**TPP2 (Tripeptidyl-peptidase 2), Homo sapiens (entries 1 to 263 of 1055)**

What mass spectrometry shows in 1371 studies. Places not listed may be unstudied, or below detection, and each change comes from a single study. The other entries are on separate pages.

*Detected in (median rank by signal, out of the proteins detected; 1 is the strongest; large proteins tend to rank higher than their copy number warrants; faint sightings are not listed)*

- RC-K8 cells | rank 80 of 7800 (1 study)
- OCI-Ly1 cells | rank 95 of 7900 (1 study)
- U1 cells (Homo sapiens with Human immunodeficiency virus 1) | rank 88 of 6400 (1 study)
- JJN-3 cells | rank 130 of 8400 (1 study)
- NALM-6 cells | rank 130 of 8100 (1 study)
- THP-1 macrophages (Homo sapiens with Vaccinia virus) | rank 130 of 7200 (1 study)
- Hep3B2.1-7 cells | rank 130 of 6600 (1 study)
- PL-21 cells | rank 130 of 5700 (1 study)
- LM2 cells | rank 160 of 7400 (1 study)
- iPSC-derived neuronal cells | rank 160 of 7600 (1 study)
- testis | rank 170 of 5700 (1 study)
- NCI-H929 cells | rank 210 of 8500 (1 study)
- SNU-C5 cells (Homo sapiens with Escherichia coli) | rank 220 of 9100 (1 study)
- HFFF2 cells (Homo sapiens with Human betaherpesvirus 5) | rank 200 of 6800 (1 study)
- SNU-C5 cells | rank 220 of 8000 (1 study)
- giant cell tumor of bone cells | rank 210 of 7000 (1 study)
- ovarian clear cell carcinoma cells | rank 200 of 6100 (1 study)
- MM6 cells | rank 200 of 5900 (1 study)
- HaCaT cells (Homo sapiens with Human alphaherpesvirus 1) | rank 210 of 5800 (1 study)
- SNU-423 cells | rank 220 of 6600 (1 study)
- Mono-Mac-6 cells | rank 210 of 6000 (1 study)
- TEX cells | rank 240 of 6800 (1 study)
- KBM-7 cells | rank 250 of 7500 (1 study)
- iPSC-derived neural cells | rank 280 of 8300 (1 study)
- LOUCY cells | rank 190 of 3600 (1 study)
- osteosarcoma cells | rank 280 of 7100 (1 study)
- K029A cells | rank 270 of 6600 (1 study)
- 1BR3-hTERT cells | rank 290 of 7400 (1 study)
- MRC-5 cells (Homo sapiens with Simian adenovirus Y25 with Severe acute respiratory syndrome coronavirus 2) | rank 260 of 5900 (1 study)
- GSC456 glioblastoma stem cells | rank 280 of 7000 (1 study)
- U937 cells | rank 250 of 5400 (6 studies, 130 to 560)
- 1321N1 cells | rank 360 of 11000 (1 study)
- stem cell-derived cerebral organoids | rank 260 of 5600 (1 study)
- HFFF-TERT fibroblasts (Homo sapiens with Human betaherpesvirus 5) | rank 300 of 7000 (2 studies)
- cancer cell lines | rank 310 of 6900 (2 studies, 310 to 320)
- T2 cells | rank 260 of 4700 (1 study)
- SW1990 cells | rank 330 of 7000 (1 study)
- fibroblasts (Homo sapiens with Human betaherpesvirus 5) | rank 330 of 6900 (1 study)
- lymphoblastoid cells | rank 240 of 3600 (2 studies, 120 to 360)
- SIG-M5 cells | rank 300 of 5800 (1 study)
- RS4;11 cells | rank 310 of 5800 (1 study)
- EOL-1 cells | rank 310 of 5900 (1 study)
- cerebral thrombus | rank 95 of 530 (1 study)
- LS180 cells | rank 430 of 11000 (1 study)
- blood platelets | rank 220 of 2600 (4 studies, 120 to 440)
- HEL92.1.7 cells | rank 330 of 5800 (1 study)
- KM12L4a cells | rank 330 of 5600 (1 study)
- HBLAK cells | rank 220 of 2400 (1 study)
- RT-112 cells | rank 220 of 2600 (1 study)
- GP2d cells | rank 350 of 6200 (1 study)
- fibroblasts (Homo sapiens with Murine respirovirus) | rank 380 of 7300 (1 study)
- ML-2 cells | rank 340 of 5800 (1 study)
- MM.1S cells | rank 340 of 5600 (8 studies, middle half 300 to 430)
- osteoblasts | rank 380 of 7100 (1 study)
- fibroblasts (Homo sapiens with human cytomegalovirus) | rank 380 of 6600 (1 study)
- MOLT-4 cells | rank 350 of 5600 (2 studies, 280 to 410)
- OCI-AML3 cells | rank 310 of 4300 (3 studies, 270 to 480)
- SCC13 cells | rank 310 of 4400 (1 study)
- BT-549 cells | rank 360 of 5900 (4 studies, 310 to 630)
- OCI-AML5 cells | rank 370 of 5900 (1 study)
- PLB-985 cells | rank 380 of 5900 (1 study)
- platelets | rank 270 of 3100 (7 studies, 150 to 480)
- cultured breast cell line | rank 410 of 6900 (1 study)
- HFFF-TERT fibroblasts | rank 410 of 6900 (2 studies, 400 to 420)
- femoral artery | rank 300 of 3600 (1 study)
- DKFZ-BT40 cells | rank 380 of 5600 (1 study)
- CD34+ hematopoietic stem/progenitor cells | rank 420 of 7000 (1 study)
- cervical squamous cell carcinoma cells | rank 420 of 6300 (1 study)
- kidney tubular epithelial cells | rank 500 of 9200 (1 study)
- KG-1 cells | rank 410 of 6000 (1 study)
- SW480 and SW620 cells | rank 320 of 3700 (1 study)
- HFFF-TERT fibroblasts (Homo sapiens with Vaccinia virus) | rank 450 of 6900 (2 studies, 430 to 460)
- right atrial appendage | rank 340 of 3900 (1 study)
- D283 Med cells | rank 520 of 9600 (1 study)
- lymphoma cell lines | rank 510 of 9100 (1 study)
- endothelial cells | rank 360 of 4300 (1 study)
- MDA-MB-231-LM2 cells | rank 410 of 5600 (1 study)
- SKM-1 cells | rank 430 of 6000 (1 study)
- MEL202 R625G-DEG cells | rank 500 of 7900 (1 study)
- Huh7 cells (Homo sapiens with SARS coronavirus) | rank 460 of 6500 (1 study)
- OCI-AML2 cells | rank 410 of 5200 (2 studies, 380 to 440)
- KG-1a cells | rank 440 of 6000 (1 study)
- melanoma | rank 490 of 7300 (3 studies, 440 to 2200)
- NCI-H1568 cells | rank 480 of 7200 (1 study)
- MDA-MB-468 cells | rank 430 of 5600 (5 studies, 310 to 860)
- renal proximal tubular epithelial cells (Homo sapiens with BK polyomavirus) | rank 500 of 7500 (1 study)
- AMO-1 cells | rank 370 of 3900 (2 studies, 290 to 450)
- N/TERT-1 keratinocytes | rank 490 of 6900 (1 study)
- mesangial cells | rank 490 of 6800 (1 study)
- pleura | rank 450 of 5500 (1 study)
- renal proximal tubular epithelial cells | rank 520 of 7500 (1 study)
- HLE-B3 cells | rank 410 of 4600 (1 study)
- HFFF2 cells | rank 490 of 6700 (1 study)
- ME-1 cells | rank 460 of 5800 (1 study)
- skull bone marrow | rank 400 of 4300 (1 study)
- B-ALL cells | rank 260 of 1800 (1 study)
- NB1 cells | rank 560 of 8300 (2 studies, 170 to 950)
- SD-1 cells | rank 470 of 5700 (1 study)
- bladder cancer cell lines | rank 430 of 4900 (1 study)
- pelvis bone marrow | rank 460 of 5500 (1 study)
- SET-2 cells | rank 480 of 5900 (1 study)
- intervertebral disc | rank 240 of 1400 (1 study)
- Tig120 fibroblasts | rank 370 of 3500 (1 study)
- blood | rank 200 of 950 (3 studies, 91 to 360)
- MOLT-16 cells | rank 370 of 3400 (1 study)
- mammary epithelial and breast cancer cell lines | rank 420 of 4300 (1 study)
- THP-1 cells (Homo sapiens with Semliki Forest virus) | rank 450 of 4900 (1 study)
- Kasumi-1 cells | rank 440 of 4500 (3 studies, 310 to 530)
- OCI cells | rank 350 of 2900 (1 study)
- embryonic stem cells | rank 550 of 7100 (6 studies, 260 to 1200)
- vertebra bone marrow | rank 490 of 5400 (1 study)
- MKL-1 cells (Homo sapiens with Merkel cell polyomavirus) | rank 420 of 3900 (1 study)
- KYSE-270 cells | rank 610 of 8300 (1 study)
- Patu-T cells | rank 350 of 2800 (1 study)
- NB4 cells | rank 470 of 4900 (2 studies, 400 to 540)
- CD4+CCR6+ T cells | rank 470 of 5000 (1 study)
- pancreatic duct-like organoids | rank 490 of 5200 (2 studies, 420 to 550)
- 293T cells (Homo sapiens with Severe acute respiratory syndrome coronavirus 2) | rank 590 of 7600 (1 study)
- 92-1 cells | rank 370 of 2900 (1 study)
- cancer-associated fibroblasts | rank 560 of 6700 (2 studies, 250 to 870)
- placenta barrier model | rank 580 of 7000 (1 study)
- choroid plexus organoids | rank 550 of 6300 (1 study)
- MCF7 and T47D cells | rank 590 of 7400 (1 study)
- sperm | rank 400 of 3300 (8 studies, middle half 190 to 590)
- HL-60 cells | rank 470 of 4600 (6 studies, 86 to 1100)
- naive T cells | rank 510 of 5400 (1 study)
- NCM460 cells | rank 260 of 1300 (1 study)
- SCaBER cells | rank 520 of 5400 (1 study)
- bone marrow stromal stem cells | rank 430 of 3700 (1 study)
- THP-1 macrophages | rank 490 of 4800 (9 studies, middle half 320 to 660)
- endothelial colony forming cells | rank 660 of 8300 (1 study)
- Burkitt lymphoma tumor | rank 500 of 4900 (1 study)
- hTERT RPE-1 cells | rank 610 of 7100 (3 studies, 290 to 1900)
- CCRF-CEM cells | rank 440 of 3600 (1 study)
- NT2-D1 cells | rank 500 of 4800 (1 study)
- low-grade serous ovarian cancer cells | rank 420 of 3400 (1 study)
- iPSC-derived retinal pigment epithelium | rank 640 of 7600 (1 study)
- LS1034 cells | rank 650 of 7900 (1 study)
- SW1463 cells | rank 700 of 8600 (1 study)
- UT-7 cells | rank 580 of 5900 (1 study)
- RKO cells | rank 580 of 5600 (8 studies, middle half 420 to 590)
- cultured cancer cells | rank 710 of 8300 (1 study)
- H9 embryonic stem cells | rank 520 of 4600 (1 study)
- SU.86.86 cells | rank 690 of 7900 (1 study)
- WM239A cells | rank 660 of 7200 (1 study)
- UM-UC-3 cells | rank 510 of 4100 (2 studies, 300 to 720)
- TT cells | rank 710 of 8100 (1 study)
- mesenchymal stem cells | rank 630 of 6300 (3 studies, 230 to 890)
- bone marrow mesenchymal stem cells | rank 600 of 5500 (2 studies, 440 to 750)
- iPSC-derived microglia | rank 650 of 6500 (3 studies, 180 to 820)
- VM-Cub-1 cells | rank 390 of 2400 (1 study)
- retinal pigment epithelium | rank 680 of 7100 (1 study)
- OECM-1 cells | rank 660 of 6700 (1 study)
- THP-1 cells | rank 540 of 4400 (20 studies, middle half 350 to 760)
- MRC-5 cells | rank 480 of 3500 (3 studies, 270 to 800)
- neuroblastoma cells | rank 420 of 2700 (2 studies, 390 to 460)
- organotypic epidermis | rank 670 of 6700 (1 study)
- urothelial cells (Homo sapiens with BK polyomavirus) | rank 710 of 7500 (1 study)
- pericytes | rank 670 of 6500 (1 study)
- SNU-387 cells | rank 660 of 6300 (2 studies, 140 to 1200)
- lentoid bodies | rank 770 of 8700 (1 study)
- SW1710 cells | rank 420 of 2500 (1 study)
- PEER cells | rank 490 of 3400 (1 study)
- DKFZ-BT66 cells | rank 640 of 5700 (1 study)
- valve interstitial cells | rank 740 of 7600 (1 study)
- ALL-SIL cells | rank 490 of 3300 (1 study)
- red blood cells | rank 200 of 550 (7 studies, 110 to 250)
- HPB-ALL cells | rank 490 of 3200 (1 study)
- KARPAS-45 cells | rank 500 of 3400 (1 study)
- synovial membrane | rank 720 of 7000 (1 study)
- iPSC-derived myoblasts | rank 650 of 5700 (1 study)
- memory T cells | rank 640 of 5500 (1 study)
- urothelial cells | rank 740 of 7500 (1 study)
- THP-1 cells (Homo sapiens with Mycobacterium marinum) | rank 480 of 3100 (1 study)
- CHME3 cells | rank 530 of 3800 (1 study)
- differentiated neural progenitor cells | rank 670 of 5900 (1 study)
- pancreatic stellate cells | rank 560 of 4200 (1 study)
- MUTZ-3 cells | rank 560 of 4200 (1 study)
- OVCAR-8 cells | rank 680 of 6000 (3 studies, 440 to 1500)
- P12-ICHIKAWA cells | rank 510 of 3300 (1 study)
- induced pluripotent stem cells | rank 740 of 7000 (20 studies, middle half 530 to 960)
- HEK293T cells (Homo sapiens with Severe acute respiratory syndrome coronavirus 2) | rank 650 of 5200 (1 study)
- LUHMES cells | rank 610 of 4700 (2 studies, 200 to 1000)
- iPSC-derived astrocytes (Homo sapiens with JC polyomavirus) | rank 780 of 7600 (1 study)
- medulloblastoma | rank 780 of 7700 (2 studies, 470 to 1100)
- pelvis | rank 660 of 5400 (1 study)
- A549-hACE2 cells | rank 740 of 6700 (1 study)
- MOLM-13 cells | rank 630 of 4800 (4 studies, 240 to 1200)
- peripheral blood leukemia cells | rank 680 of 5600 (3 studies, 610 to 1000)
- reticulocytes | rank 310 of 1200 (1 study)
- HFFF-TERT fibroblasts (Homo sapiens with human cytomegalovirus) | rank 700 of 5800 (1 study)
- meibomian gland carcinoma cells | rank 560 of 3800 (1 study)
- A549-hACE2 cells (Homo sapiens with Severe acute respiratory syndrome coronavirus 2) | rank 760 of 6700 (1 study)
- SiHa cells (Homo sapiens with Human papillomavirus type 16) | rank 580 of 3900 (1 study)
- Huh7 cells (Homo sapiens with MERS coronavirus) | rank 770 of 6900 (1 study)
- iPSC-derived neurons | rank 770 of 6800 (6 studies, 470 to 1700)
- CD34+ bone marrow cells | rank 600 of 4100 (1 study)
- 3D bone model | rank 550 of 3300 (1 study)
- AML blasts | rank 720 of 5800 (2 studies, 520 to 930)
- vertebra | rank 720 of 5700 (1 study)
- HFF-1 cells (Homo sapiens with Human betaherpesvirus 5) | rank 680 of 5100 (1 study)
- synovial fibroblasts | rank 740 of 6000 (1 study)
- A673 cells | rank 750 of 5900 (2 studies, 490 to 1000)
- dental pulp stem cells | rank 640 of 4400 (1 study)
- AML cells | rank 740 of 5800 (4 studies, 72 to 1100)
- MV4-11 cells | rank 770 of 6300 (6 studies, 340 to 1300)
- UPMM2 cells | rank 530 of 3000 (1 study)
- peripheral blood mononuclear cells | rank 760 of 5900 (5 studies, 180 to 1100)
- iPS cells | rank 580 of 3400 (5 studies, 360 to 1500)
- induced neurons | rank 760 of 5900 (5 studies, 26 to 1300)
- peripheral blood leukocytes | rank 640 of 4100 (1 study)
- COR-L24 cells | rank 930 of 8500 (1 study)
- SEM cells | rank 910 of 8100 (1 study)
- activated CD4+ T cells | rank 590 of 3400 (1 study)
- naive pluripotent stem cells | rank 660 of 4300 (1 study)
- JeKo-1 cells | rank 770 of 5500 (1 study)
- prefrontal cortex | rank 740 of 5100 (2 studies, 660 to 810)
- HPNE cells | rank 730 of 4900 (1 study)
- ARPE-19 cells | rank 850 of 6600 (2 studies, 670 to 1000)
- Flp-In 293 cells | rank 910 of 7700 (1 study)
- MEG-01 cells | rank 900 of 7300 (2 studies, 690 to 1100)
- Caco-2 cells (Homo sapiens with Severe acute respiratory syndrome coronavirus 2) | rank 750 of 5100 (4 studies, 300 to 810)
- pericytes (Homo sapiens with Human immunodeficiency virus 1 with Severe acute respiratory syndrome coronavirus 2) | rank 860 of 6500 (1 study)
- Jurkat cells | rank 820 of 5900 (18 studies, middle half 520 to 1100)
- hippocampal graft (Homo sapiens with Mus musculus) | rank 930 of 7600 (1 study)
- mature monocyte-derived dendritic cells (Homo sapiens with human herpesvirus 1) | rank 660 of 3800 (1 study)
- SW620 cells | rank 770 of 5000 (6 studies, 310 to 1000)
- ChiPS4 cells | rank 680 of 3900 (1 study)
- HEK293 Flp-In cells | rank 1000 of 8400 (1 study)
- embryoid bodies | rank 930 of 7200 (1 study)
- hepatic progenitor cells | rank 640 of 3400 (1 study)
- monocyte-derived mature dendritic cells (Homo sapiens with Human alphaherpesvirus 1) | rank 690 of 3900 (1 study)
- Ramos cells | rank 740 of 4500 (5 studies, 440 to 1300)
- KCNR cells | rank 1000 of 8700 (1 study)
- liver sinusoidal endothelial cells | rank 920 of 6800 (1 study)
- monocyte-derived dendritic cells | rank 520 of 2100 (1 study)
- BE(2)-C cells | rank 840 of 5400 (2 studies, 420 to 1300)
- internal thoracic artery endothelial cells | rank 620 of 3000 (1 study)
- NCI-H660 cells | rank 1100 of 9500 (1 study)
- skeletal muscle myotubes | rank 660 of 3400 (2 studies, 420 to 910)
- OKF6/TERT1 cells | rank 730 of 4100 (1 study)
- skull | rank 740 of 4200 (2 studies, 630 to 850)
- trophectoderm stem cells | rank 620 of 3000 (1 study)
- thrombus | rank 480 of 1800 (2 studies, 140 to 820)
- pericytes (Homo sapiens with Severe acute respiratory syndrome coronavirus 2) | rank 920 of 6500 (1 study)
- HSB-2 cells | rank 660 of 3300 (1 study)
- QH cells | rank 680 of 3500 (1 study)
- macrophages | rank 690 of 3600 (2 studies, 400 to 980)
- SK-MEL-28 cells | rank 960 of 7000 (2 studies, 660 to 1300)
- fibroblasts | rank 870 of 5700 (6 studies, 300 to 1300)
- A1847 cells | rank 760 of 4400 (1 study)
- SK-N-BE(2) cells | rank 930 of 6600 (2 studies, 890 to 980)
- VCaP cells | rank 910 of 6300 (2 studies, 640 to 1200)
- right atrium | rank 840 of 5200 (2 studies, 690 to 980)
- iPSC-derived cardiac cells | rank 950 of 6800 (1 study)
- stem cell-derived cardiomyocyte aggregates | rank 730 of 4000 (1 study)
- UPMM3 cells | rank 660 of 3200 (1 study)
- hESC-derived organoids | rank 990 of 7200 (1 study)
- dermal microvascular endothelial cells | rank 950 of 6700 (2 studies, 630 to 1300)
- CD4+ T cells | rank 840 of 5200 (4 studies, 720 to 3200)
- T24 cells | rank 890 of 5700 (3 studies, 370 to 1300)
- regulatory T cells | rank 650 of 3100 (1 study)
- liver spheroids | rank 910 of 5900 (1 study)